## Pgm5 – Phosphoglucomutase-like protein 5, Rattus norvegicus

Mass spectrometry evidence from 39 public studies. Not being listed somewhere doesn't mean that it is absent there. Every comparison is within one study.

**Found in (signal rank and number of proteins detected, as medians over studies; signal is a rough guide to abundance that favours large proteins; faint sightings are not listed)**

colon  rank 82 of 1800 (1 study)
right atrium  rank 320 of 5700 (1 study)
left atrium  rank 320 of 5600 (1 study)
ependymal cells  rank 170 of 1100 (1 study)
prostate  rank 400 of 3900 (1 study)
right ventricle  rank 480 of 5300 (1 study)
lung  rank 740 of 7600 (2 studies, 600 to 870)
left ventricle  rank 630 of 5400 (1 study)
heart  rank 580 of 4200 (9 studies, middle half 460 to 740)
heart left ventricle  rank 520 of 3300 (4 studies, 250 to 750)
skeletal muscle  rank 1200 of 3400 (1 study)
cochlea  rank 950 of 2000 (1 study)
lateral septum  rank 1300 of 3800 (1 study)
primitive heart tube  rank 2000 of 7100 (1 study)
spinal cord  rank 1900 of 6200 (3 studies, 1800 to 2000)
ovary  rank 1400 of 2300 (1 study)
trigeminal ganglion  rank 2000 of 4800 (1 study)
cardiomyocyte-neuron co-culture  rank 1500 of 2500 (1 study)
bone marrow mesenchymal stromal cells  rank 2700 of 7300 (1 study)
cardiomyocytes  rank 2400 of 4800 (2 studies, 2200 to 2600)
INS-1 832/13 cells  rank 2200 of 3200 (1 study)
INS-1E cells  rank 4200 of 10000 (1 study)
hippocampus  rank 3200 of 5600 (3 studies, 1800 to 3300)
cerebellar white matter  rank 2900 of 4900 (1 study)
cerebellum molecular layer  rank 3100 of 5100 (1 study)
submandibular gland  rank 3000 of 4700 (1 study)
kidney  rank 4100 of 7600 (2 studies, 3700 to 4500)

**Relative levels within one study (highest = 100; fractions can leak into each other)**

right atrium 100, left atrium 98, right ventricle 74, left ventricle 48
lung 100, skeletal muscle 69, kidney 12, testis 10
fractions of INS-1E cells: cytoplasm 100, whole 38, nucleus 7, membranes 4

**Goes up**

hippocampus of young (1.5-month-old) male rats | NHE6 knockout vs wild type | 1.4× (n=7)
hippocampus of 8.5-month-old male rats | NHE6 knockout vs wild type | 1.9× (n=7)

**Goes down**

colon tissue of rats | TNBS-induced ulcerative colitis vs untreated control | 1.6× (n=3)

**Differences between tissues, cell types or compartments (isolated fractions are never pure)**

Rattus norvegicus INS-1E cells | cytoplasm vs total lysate | 2× higher (n=3)
Rattus norvegicus INS-1E cells | membrane fraction vs total lysate | 13× lower (n=3)
Rattus norvegicus INS-1E cells | nucleus vs total lysate | 6.1× lower (n=3)
heart tissue of rats | left atrium vs left ventricle | 2.1× higher (n=3)
Rattus norvegicus | lung vs kidney | 7.9× higher (n=4)
Rattus norvegicus | leg muscle vs kidney | 5.8× higher (n=4)